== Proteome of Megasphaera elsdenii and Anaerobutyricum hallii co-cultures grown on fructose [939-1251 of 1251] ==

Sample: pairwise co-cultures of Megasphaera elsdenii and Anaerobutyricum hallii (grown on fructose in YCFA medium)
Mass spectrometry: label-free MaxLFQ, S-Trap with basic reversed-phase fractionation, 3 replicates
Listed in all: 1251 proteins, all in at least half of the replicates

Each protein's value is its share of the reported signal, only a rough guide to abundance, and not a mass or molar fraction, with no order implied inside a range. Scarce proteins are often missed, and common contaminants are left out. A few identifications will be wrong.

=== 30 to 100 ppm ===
AVO73496.1, ABC transporter ATP-binding protein from Megasphaera elsdenii
AVO73497.1, ATP-dependent metallopeptidase FtsH/Yme1/Tma family protein from Megasphaera elsdenii
AVO73500.1, alanine racemase from Megasphaera elsdenii
AVO73503.1, tetratricopeptide repeat protein from Megasphaera elsdenii
AVO73512.1, ATP-dependent protease from Megasphaera elsdenii
AVO73516.1, 16S rRNA (uracil(1498)-N(3))-methyltransferase from Megasphaera elsdenii
AVO73545.1, ABC transporter ATP-binding protein from Megasphaera elsdenii
AVO73549.1, hypothetical protein C6362_00480 from Megasphaera elsdenii
AVO73553.1, ornithine carbamoyltransferase from Megasphaera elsdenii
AVO73556.1, thymidylate synthase from Megasphaera elsdenii
AVO73562.1, bifunctional oligoribonuclease/PAP phosphatase NrnA from Megasphaera elsdenii
AVO73580.1, DUF389 domain-containing protein from Megasphaera elsdenii
AVO73586.1, preprotein translocase subunit SecG from Megasphaera elsdenii
AVO73598.1, hypothetical protein C6362_00740 from Megasphaera elsdenii
AVO73613.1, DNA repair protein RadA from Megasphaera elsdenii
AVO73656.1, flavodoxin family protein from Megasphaera elsdenii
AVO73695.1, bifunctional tRNA (adenosine(37)-N6)-threonylcarbamoyltransferase complex ATPase subunit type 1 TsaE/phosphotransferase from Megasphaera elsdenii
AVO73700.1, M20 family peptidase from Megasphaera elsdenii
AVO73707.1, FAD-binding protein from Megasphaera elsdenii
AVO73708.1, 4Fe-4S ferredoxin from Megasphaera elsdenii
AVO73733.1, ABC transporter ATP-binding protein from Megasphaera elsdenii
AVO73744.1, SAM-dependent DNA methyltransferase from Megasphaera elsdenii
AVO73753.1, phosphonate ABC transporter substrate-binding protein from Megasphaera elsdenii
AVO73772.1, DUF3084 domain-containing protein from Megasphaera elsdenii
AVO73775.1, LPS export ABC transporter periplasmic protein LptC from Megasphaera elsdenii
AVO73783.1, lipid-A-disaccharide synthase from Megasphaera elsdenii
AVO73794.1, 4-(cytidine 5'-diphospho)-2-C-methyl-D-erythritol kinase from Megasphaera elsdenii
AVO73795.1, YitT family protein from Megasphaera elsdenii
AVO73820.1, hypothetical protein C6362_02000 from Megasphaera elsdenii
AVO73823.1, tRNA dihydrouridine synthase DusB from Megasphaera elsdenii
AVO73825.1, biotin--[acetyl-CoA-carboxylase] ligase from Megasphaera elsdenii
AVO73833.1, Crp/Fnr family transcriptional regulator from Megasphaera elsdenii
AVO73838.1, RnfABCDGE type electron transport complex subunit A from Megasphaera elsdenii
AVO73868.1, hypothetical protein C6362_02285 from Megasphaera elsdenii
AVO73870.1, YvcK family protein from Megasphaera elsdenii
AVO73915.1, histidinol-phosphate transaminase from Megasphaera elsdenii
AVO73924.1, DNA-binding response regulator from Megasphaera elsdenii
AVO73935.1, tryptophan synthase subunit alpha from Megasphaera elsdenii
AVO73936.1, tryptophan synthase subunit beta from Megasphaera elsdenii
AVO73968.1, hypothetical protein C6362_02850 from Megasphaera elsdenii
AVO73973.1, ATP-dependent nuclease subunit B from Megasphaera elsdenii
AVO73985.1, radical SAM protein from Megasphaera elsdenii
AVO73998.1, DNA repair exonuclease from Megasphaera elsdenii
AVO74006.1, polyunsaturated fatty acid synthase PfaA from Megasphaera elsdenii
AVO74048.1, LysR family transcriptional regulator from Megasphaera elsdenii
AVO74052.1, hypothetical protein C6362_03305 from Megasphaera elsdenii
AVO74109.1, aspartate ammonia-lyase from Megasphaera elsdenii
AVO74129.1, 3-oxoacid CoA-transferase from Megasphaera elsdenii
AVO74134.1, zinc-ribbon domain-containing protein from Megasphaera elsdenii
AVO74138.1, IclR family transcriptional regulator from Megasphaera elsdenii
AVO74157.1, NAD(P)H-dependent glycerol-3-phosphate dehydrogenase from Megasphaera elsdenii
AVO74164.1, RNA-binding S4 domain-containing protein from Megasphaera elsdenii
AVO74224.1, DUF2088 domain-containing protein from Megasphaera elsdenii
AVO74235.1, guanine deaminase from Megasphaera elsdenii
AVO74258.1, LysR family transcriptional regulator from Megasphaera elsdenii
AVO74261.1, YgeY family selenium metabolism-linked hydrolase from Megasphaera elsdenii
AVO74263.1, transcriptional regulator from Megasphaera elsdenii
AVO74272.1, formate dehydrogenase subunit alpha from Megasphaera elsdenii
AVO74334.1, hydrolase from Megasphaera elsdenii
AVO74344.1, L-seryl-tRNA(Sec) selenium transferase from Megasphaera elsdenii
AVO74356.1, N-acetylmuramic acid 6-phosphate etherase from Megasphaera elsdenii
AVO74371.1, metal ABC transporter substrate-binding protein from Megasphaera elsdenii
AVO74385.1, ATP-dependent protease, Lon family from Megasphaera elsdenii
AVO74396.1, 2-dehydropantoate 2-reductase from Megasphaera elsdenii
AVO74407.1, M20 family peptidase from Megasphaera elsdenii
AVO74461.1, glycosyltransferase family 2 protein from Megasphaera elsdenii
AVO74481.1, serine protease from Megasphaera elsdenii
AVO74553.1, MCE family protein from Megasphaera elsdenii
AVO74555.1, hypothetical protein C6362_06200 from Megasphaera elsdenii
AVO74560.1, hypothetical protein C6362_06235 from Megasphaera elsdenii
AVO74563.1, hypothetical protein C6362_06250 from Megasphaera elsdenii
AVO74569.1, YgiQ family radical SAM protein from Megasphaera elsdenii
AVO74572.1, competence/damage-inducible protein A from Megasphaera elsdenii
AVO74587.1 from Megasphaera elsdenii
AVO74589.1, nickel pincer cofactor biosynthesis protein LarB from Megasphaera elsdenii
AVO74604.1, amino acid-binding protein from Megasphaera elsdenii
AVO74622.1, histidine phosphatase family protein from Megasphaera elsdenii
AVO74632.1, histidine phosphatase family protein from Megasphaera elsdenii
AVO74642.1, polyprenyl synthetase family protein from Megasphaera elsdenii
AVO74647.1, DNA repair protein RecN from Megasphaera elsdenii
AVO74658.1, hypothetical protein C6362_06795 from Megasphaera elsdenii
AVO74750.1, PHP domain-containing protein from Megasphaera elsdenii
AVO74755.1, hypothetical protein C6362_07345 from Megasphaera elsdenii
AVO74776.1, radical SAM protein from Megasphaera elsdenii
AVO74783.1, 16S rRNA (cytosine(1402)-N(4))-methyltransferase RsmH from Megasphaera elsdenii
AVO74846.1, DUF177 domain-containing protein from Megasphaera elsdenii
AVO74848.1, LysR family transcriptional regulator from Megasphaera elsdenii
AVO74855.1, flavodoxin from Megasphaera elsdenii
AVO74876.1, transcription repressor NadR from Megasphaera elsdenii
AVO74879.1, metal ABC transporter substrate-binding protein from Megasphaera elsdenii
AVO74892.1, zinc ribbon domain-containing protein from Megasphaera elsdenii
AVO74894.1, transcriptional repressor from Megasphaera elsdenii
AVO74896.1, exonuclease SbcCD subunit D from Megasphaera elsdenii
AVO74913.1, O-acetylhomoserine aminocarboxypropyltransferase/cysteine synthase from Megasphaera elsdenii
AVO74927.1, HD domain-containing protein from Megasphaera elsdenii
AVO74933.1, transketolase from Megasphaera elsdenii
AVO74936.1, ATP-dependent sacrificial sulfur transferase LarE from Megasphaera elsdenii
AVO74949.1, nucleoid-associated protein from Megasphaera elsdenii
AVO74967.1, CoA pyrophosphatase from Megasphaera elsdenii
AVO74974.1, magnesium transporter CorA family protein from Megasphaera elsdenii
AVO74975.1, chromosome segregation protein SMC from Megasphaera elsdenii
AVO75021.1, peptidase M23 from Megasphaera elsdenii
AVO75028.1, HD domain-containing protein from Megasphaera elsdenii
AVO75036.1, phosphoenolpyruvate carboxykinase (ATP) from Megasphaera elsdenii
AVO75042.1, hypothetical protein C6362_08925 from Megasphaera elsdenii
AVO75045.1, haloacid dehalogenase from Megasphaera elsdenii
AVO75049.1, hypothetical protein C6362_08960 from Megasphaera elsdenii
AVO75088.1, glyoxalase from Megasphaera elsdenii
AVO75098.1, type I-C CRISPR-associated protein Cas8c/Csd1 from Megasphaera elsdenii
AVO75112.1, endolytic transglycosylase MltG from Megasphaera elsdenii
AVO75121.1, ATP-dependent endonuclease from Megasphaera elsdenii
AVO75242.1, DUF4445 domain-containing protein from Megasphaera elsdenii
AVO75248.1, hypothetical protein C6362_10010 from Megasphaera elsdenii
AVO75250.1, Cof-type HAD-IIB family hydrolase from Megasphaera elsdenii
AVO75254.1, methenyltetrahydrofolate cyclohydrolase from Megasphaera elsdenii
AVO75274.1, AcrB/AcrD/AcrF family protein from Megasphaera elsdenii
AVO75280.1, hypothetical protein C6362_10180 from Megasphaera elsdenii
AVO75289.1, 1-deoxy-D-xylulose-5-phosphate reductoisomerase from Megasphaera elsdenii
AVO75301.1, acyl-CoA thioesterase from Megasphaera elsdenii
AVO75308.1, class II aldolase/adducin family protein from Megasphaera elsdenii
AVO75312.1, type I-F CRISPR-associated protein Csy2 from Megasphaera elsdenii
AVO75381.1, TIGR00730 family Rossman fold protein from Megasphaera elsdenii
AVO75396.1, hypothetical protein C6362_10825 from Megasphaera elsdenii
AVO75448.1, type I restriction endonuclease subunit R from Megasphaera elsdenii
AVO75450.1, SAM-dependent DNA methyltransferase from Megasphaera elsdenii
AVO75493.1, precorrin-3B C(17)-methyltransferase from Megasphaera elsdenii
AVO75515.1, RNA-binding protein from Megasphaera elsdenii
AVO75542.1, tRNA (adenosine(37)-N6)-dimethylallyltransferase MiaA from Megasphaera elsdenii
CCC72517.1, putative uncharacterized protein from Megasphaera elsdenii
CCC72952.1, phosphoglycerate mutase family protein from Megasphaera elsdenii
CCC74067.1, homocysteine S-methyltransferase from Megasphaera elsdenii
WP_014014989.1, glycosyltransferase from Megasphaera elsdenii
WP_014015062.1, LpxI family protein from Megasphaera elsdenii
WP_014015156.1, Cof-type HAD-IIB family hydrolase from Megasphaera elsdenii
WP_014015279.1, uracil-DNA glycosylase family protein from Megasphaera elsdenii
WP_014015286.1, ATP-binding protein from Megasphaera elsdenii
WP_014015774.1, glycosyltransferase from Megasphaera elsdenii
WP_014016295.1, aminotransferase class I/II-fold pyridoxal phosphate-dependent enzyme from Megasphaera elsdenii
WP_014016352.1, YlxR family protein from Megasphaera elsdenii
WP_014016540.1, extracellular solute-binding protein from Megasphaera elsdenii
WP_014017082.1, excinuclease ABC subunit UvrB from Megasphaera elsdenii
WP_021906139.1, arginine--tRNA ligase from Anaerobutyricum hallii
WP_021906997.1, tyrosine--tRNA ligase from Anaerobutyricum hallii
WP_021907010.1, diol dehydratase reactivase subunit alpha from Anaerobutyricum hallii
WP_021907393.1, UDP-N-acetylglucosamine 1-carboxyvinyltransferase from Anaerobutyricum hallii
WP_021907411.1, Mrp/NBP35 family ATP-binding protein from Anaerobutyricum hallii
WP_096238841.1, DNA polymerase III subunit beta from Anaerobutyricum hallii
WP_096238843.1, DNA topoisomerase (ATP-hydrolyzing) subunit B from Anaerobutyricum hallii
WP_096238844.1, DNA gyrase subunit A from Anaerobutyricum hallii
WP_096238863.1, glutamate--tRNA ligase from Anaerobutyricum hallii
WP_096238916.1, serine--tRNA ligase from Anaerobutyricum hallii
WP_096238961.1, single-stranded DNA-binding protein from Anaerobutyricum hallii
WP_096238971.1, glycogen/starch/alpha-glucan family phosphorylase from Anaerobutyricum hallii
WP_096239021.1, phenylalanine--tRNA ligase subunit beta from Anaerobutyricum hallii
WP_096239031.1, glutamate synthase subunit beta from Anaerobutyricum hallii
WP_096239069.1, 1-phosphofructokinase from Anaerobutyricum hallii
WP_096239074.1, methionine adenosyltransferase from Anaerobutyricum hallii
WP_096239118.1, ABC transporter substrate-binding protein from Anaerobutyricum hallii
WP_096239177.1, diaminopimelate dehydrogenase from Anaerobutyricum hallii
WP_096239356.1, NAD(P)/FAD-dependent oxidoreductase from Anaerobutyricum hallii
WP_096239364.1, ATP-dependent Clp protease ATP-binding subunit ClpX from Anaerobutyricum hallii
WP_096239400.1, 3-isopropylmalate dehydratase large subunit from Anaerobutyricum hallii
WP_096239412.1, DNA helicase PcrA from Anaerobutyricum hallii
WP_096239455.1, 4Fe-4S binding protein from Anaerobutyricum hallii
WP_096239576.1, indolepyruvate ferredoxin oxidoreductase subunit alpha from Anaerobutyricum hallii
WP_096239584.1, pyridoxal phosphate-dependent aminotransferase from Anaerobutyricum hallii
WP_096239596.1, alanine--tRNA ligase from Anaerobutyricum hallii
WP_096239679.1, amino acid ABC transporter ATP-binding protein from Anaerobutyricum hallii
WP_096239708.1, O-acetylhomoserine aminocarboxypropyltransferase/cysteine synthase from Anaerobutyricum hallii
WP_096239839.1, ABC transporter ATP-binding protein from Anaerobutyricum hallii
WP_096240228.1, UDP-N-acetylglucosamine pyrophosphorylase from Anaerobutyricum hallii
WP_096240396.1, glucosamine-6-phosphate deaminase from Anaerobutyricum hallii
WP_096240406.1, molecular chaperone DnaJ from Anaerobutyricum hallii
WP_096240410.1, nucleotide exchange factor GrpE from Anaerobutyricum hallii
WP_096240445.1, amino acid ABC transporter ATP-binding protein from Anaerobutyricum hallii
WP_096240489.1, glutamine--tRNA ligase/YqeY domain fusion protein from Anaerobutyricum hallii
WP_096240525.1, cysteine--tRNA ligase from Anaerobutyricum hallii
WP_096240572.1, ribonuclease J from Anaerobutyricum hallii
WP_096240715.1, oxaloacetate decarboxylase subunit alpha from Anaerobutyricum hallii
WP_096240733.1, phosphoribosylamine--glycine ligase from Anaerobutyricum hallii
WP_096240734.1, phosphoribosylformylglycinamidine cyclo-ligase from Anaerobutyricum hallii
WP_096240864.1, hydratase from Anaerobutyricum hallii
WP_096240874.1, RNA-binding transcriptional accessory protein from Anaerobutyricum hallii
WP_096240951.1, valine--tRNA ligase from Anaerobutyricum hallii
WP_096240967.1, ATP-dependent metallopeptidase FtsH/Yme1/Tma family protein from Anaerobutyricum hallii
WP_096241018.1, molecular chaperone HtpG from Anaerobutyricum hallii
WP_096241138.1, F0F1 ATP synthase subunit beta from Anaerobutyricum hallii
WP_096241173.1, sugar ABC transporter ATP-binding protein from Anaerobutyricum hallii
WP_096241244.1, UDP-galactopyranose mutase from Anaerobutyricum hallii
WP_096241254.1, formate C-acetyltransferase from Anaerobutyricum hallii
WP_096241314.1, Ig-like domain-containing protein from Anaerobutyricum hallii
WP_096241342.1, hypothetical protein from Anaerobutyricum hallii
WP_096241359.1, hypothetical protein from Anaerobutyricum hallii
WP_096241404.1, 50S ribosomal protein L9 from Anaerobutyricum hallii
WP_096241555.1, recombinase RecA from Anaerobutyricum hallii
WP_096241574.1, glycine--tRNA ligase from Anaerobutyricum hallii

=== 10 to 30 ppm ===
AVO73485.1, tRNA (uridine(34)/cytosine(34)/5-carboxymethylaminomethyluridine(34)-2'-O)-methyltransferase TrmL from Megasphaera elsdenii
AVO73527.1, trpR protein from Megasphaera elsdenii
AVO73536.1, YigZ family protein from Megasphaera elsdenii
AVO73583.1, hypothetical protein C6362_00660 from Megasphaera elsdenii
AVO73592.1, 2-C-methyl-D-erythritol 2,4-cyclodiphosphate synthase from Megasphaera elsdenii
AVO73671.1, class I SAM-dependent methyltransferase from Megasphaera elsdenii
AVO73721.1, lactate dehydrogenase from Megasphaera elsdenii
AVO73780.1, tetraacyldisaccharide 4'-kinase from Megasphaera elsdenii
AVO73781.1, 3-deoxy-D-manno-octulosonic acid transferase from Megasphaera elsdenii
AVO73810.1, tRNA pseudouridine(38-40) synthase TruA from Megasphaera elsdenii
AVO73906.1, uracil permease from Megasphaera elsdenii
AVO73945.1, glutathione peroxidase from Megasphaera elsdenii
AVO74000.1, hexokinase from Megasphaera elsdenii
AVO74008.1, thioesterase from Megasphaera elsdenii
AVO74015.1, hypothetical protein C6362_03110 from Megasphaera elsdenii
AVO74032.1, transcriptional regulator from Megasphaera elsdenii
AVO74042.1, DNA polymerase IV from Megasphaera elsdenii
AVO74090.1, amidohydrolase from Megasphaera elsdenii
AVO74139.1, efflux RND transporter periplasmic adaptor subunit from Megasphaera elsdenii
AVO74141.1, recombination protein RecR from Megasphaera elsdenii
AVO74184.1, hypothetical protein C6362_04100 from Megasphaera elsdenii
AVO74214.1, LacI family transcriptional regulator from Megasphaera elsdenii
AVO74223.1, transcriptional regulator from Megasphaera elsdenii
AVO74237.1, gamma-glutamyltransferase family protein from Megasphaera elsdenii
AVO74262.1, diaminopropionate ammonia-lyase from Megasphaera elsdenii
AVO74339.1, aminotransferase class V-fold PLP-dependent enzyme from Megasphaera elsdenii
AVO74343.1, selenocysteine-specific translation elongation factor from Megasphaera elsdenii
AVO74475.1, hypothetical protein C6362_05725 from Megasphaera elsdenii
AVO74552.1, ABC transporter ATP-binding protein from Megasphaera elsdenii
AVO74568.1, DNA translocase FtsK from Megasphaera elsdenii
AVO74591.1, ChbG/HpnK family deacetylase from Megasphaera elsdenii
AVO74613.1, HAD family phosphatase from Megasphaera elsdenii
AVO74617.1, CCA tRNA nucleotidyltransferase from Megasphaera elsdenii
AVO74633.1, rRNA pseudouridine synthase from Megasphaera elsdenii
AVO74643.1, TlyA family rRNA (cytidine-2'-O)-methyltransferase from Megasphaera elsdenii
AVO74747.1, hypothetical protein C6362_07295 from Megasphaera elsdenii
AVO74765.1, GTP cyclohydrolase I FolE from Megasphaera elsdenii
AVO74830.1, nodulation protein NfeD from Megasphaera elsdenii
AVO74835.1, asparaginase from Megasphaera elsdenii
AVO74854.1, carboxymuconolactone decarboxylase family protein from Megasphaera elsdenii
AVO74890.1, oxidoreductase from Megasphaera elsdenii
AVO74921.1, NADH-flavin reductase from Megasphaera elsdenii
AVO74937.1, endonuclease III from Megasphaera elsdenii
AVO74985.1, TIGR01212 family radical SAM protein from Megasphaera elsdenii
AVO74988.1, HlyC/CorC family transporter from Megasphaera elsdenii
AVO75019.1, cell division ATP-binding protein FtsE from Megasphaera elsdenii
AVO75022.1, S41 family peptidase from Megasphaera elsdenii
AVO75027.1, nicotinate-nucleotide adenylyltransferase from Megasphaera elsdenii
AVO75056.1, coproporphyrinogen dehydrogenase HemZ from Megasphaera elsdenii
AVO75097.1, type I-C CRISPR-associated protein Cas5 from Megasphaera elsdenii
AVO75104.1, tetratricopeptide repeat protein from Megasphaera elsdenii
AVO75217.1, shikimate kinase from Megasphaera elsdenii
AVO75222.1, glutamyl-tRNA reductase from Megasphaera elsdenii
AVO75240.1, DNA primase from Megasphaera elsdenii
AVO75247.1, Rrf2 family transcriptional regulator from Megasphaera elsdenii
AVO75259.1, cobyric acid synthase from Megasphaera elsdenii
AVO75264.1, amino acid permease from Megasphaera elsdenii
AVO75267.1, PHP domain-containing protein from Megasphaera elsdenii
AVO75302.1, glutamate racemase from Megasphaera elsdenii
AVO75314.1, type I-F CRISPR-associated endoribonuclease Cas6/Csy4 from Megasphaera elsdenii
AVO75330.1, ribosome small subunit-dependent GTPase A from Megasphaera elsdenii
AVO75352.1, virion core protein (lumpy skin disease virus) from Megasphaera elsdenii
AVO75360.1, DNA-binding response regulator from Megasphaera elsdenii
AVO75410.1, FAD-dependent oxidoreductase from Megasphaera elsdenii
AVO75417.1, aldo/keto reductase from Megasphaera elsdenii
AVO75422.1, NAD(P)H-dependent oxidoreductase from Megasphaera elsdenii
AVO75449.1, restriction endonuclease subunit S from Megasphaera elsdenii
AVO75516.1, precorrin-2 C(20)-methyltransferase from Megasphaera elsdenii
AVO75557.1, VanW domain-containing protein from Megasphaera elsdenii
AVO75592.1, peptidase M48 Ste24p from Megasphaera elsdenii
AVO75624.1, radical SAM protein from Megasphaera elsdenii
CCC72796.1, lipid kinase from Megasphaera elsdenii
CCC73184.1, bifunctional protein FolC from Megasphaera elsdenii
CCC73206.1, penicillin binding protein transpeptidase domain protein from Megasphaera elsdenii
WP_014015361.1, aminotransferase class I/II-fold pyridoxal phosphate-dependent enzyme from Megasphaera elsdenii
WP_014015712.1, cadmium-translocating P-type ATPase from Megasphaera elsdenii
WP_014015794.1, AAA family ATPase from Megasphaera elsdenii
WP_014015813.1, aminotransferase class III-fold pyridoxal phosphate-dependent enzyme from Megasphaera elsdenii
WP_014015822.1, ATP-binding cassette domain-containing protein from Megasphaera elsdenii
WP_014016221.1, histidine kinase from Megasphaera elsdenii
WP_014016585.1, TetR/AcrR family transcriptional regulator from Megasphaera elsdenii
WP_014016919.1, DUF4127 family protein from Megasphaera elsdenii
WP_055299508.1, CdaR family transcriptional regulator from Anaerobutyricum hallii
WP_096238869.1, aminotransferase class V-fold PLP-dependent enzyme from Anaerobutyricum hallii
WP_096238873.1, methionine--tRNA ligase from Anaerobutyricum hallii
WP_096239084.1, 4-alpha-glucanotransferase from Anaerobutyricum hallii
WP_096239188.1 from Anaerobutyricum hallii
WP_096239258.1, 6-phosphofructokinase from Anaerobutyricum hallii
WP_096239286.1, Stk1 family PASTA domain-containing Ser/Thr kinase from Anaerobutyricum hallii
WP_096239332.1, aminotransferase from Anaerobutyricum hallii
WP_096239399.1, homoaconitate hydratase family protein from Anaerobutyricum hallii
WP_096239404.1, patatin family protein from Anaerobutyricum hallii
WP_096239487.1, BMP family ABC transporter substrate-binding protein from Anaerobutyricum hallii
WP_096239518.1, ribulokinase from Anaerobutyricum hallii
WP_096239554.1, glycosyl transferase family 2 from Anaerobutyricum hallii
WP_096239578.1, phenylacetate--CoA ligase from Anaerobutyricum hallii
WP_096239591.1, fibronectin/fibrinogen-binding protein from Anaerobutyricum hallii
WP_096239737.1, DAK2 domain-containing protein from Anaerobutyricum hallii
WP_096239871.1 from Anaerobutyricum hallii
WP_096240330.1, 2-isopropylmalate synthase from Anaerobutyricum hallii
WP_096240481.1, biosynthetic-type acetolactate synthase large subunit from Anaerobutyricum hallii
WP_096240564.1, U32 family peptidase from Anaerobutyricum hallii
WP_096240579.1, tRNA 4-thiouridine(8) synthase ThiI from Anaerobutyricum hallii
WP_096240841.1, NADP-dependent isocitrate dehydrogenase from Anaerobutyricum hallii
WP_096241102.1, FAD-dependent oxidoreductase from Anaerobutyricum hallii
WP_096241159.1, uracil phosphoribosyltransferase from Anaerobutyricum hallii
WP_096241167.1, TrpB-like pyridoxal phosphate-dependent enzyme from Anaerobutyricum hallii
WP_096241262.1, endonuclease MutS2 from Anaerobutyricum hallii
WP_096241265.1, hypothetical protein from Anaerobutyricum hallii
WP_096241271.1, serine acetyltransferase from Anaerobutyricum hallii
WP_096241289.1, DEAD/DEAH box helicase from Anaerobutyricum hallii
WP_096241310.1, nicotinate phosphoribosyltransferase from Anaerobutyricum hallii
WP_096241315.1, hypoxanthine phosphoribosyltransferase from Anaerobutyricum hallii
WP_096241428.1, GntR family transcriptional regulator from Anaerobutyricum hallii

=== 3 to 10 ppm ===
AVO73909.1, dipeptide epimerase from Megasphaera elsdenii
AVO74266.1, dihydropyrimidinase from Megasphaera elsdenii
WP_096238890.1, DNA topoisomerase III from Anaerobutyricum hallii